PANK4 – 4'-phosphopantetheine phosphatase, Bos taurus

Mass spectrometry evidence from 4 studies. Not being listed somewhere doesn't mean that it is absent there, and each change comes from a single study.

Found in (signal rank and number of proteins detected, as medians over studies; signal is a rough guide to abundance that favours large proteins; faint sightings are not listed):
  arcuate nucleus  #1100 of 4300 (1 study)
  kidney  #1600 of 5200 (1 study)
  submandibular gland  #1800 of 3100 (1 study)
  anterior pituitary  #2500 of 3800 (1 study)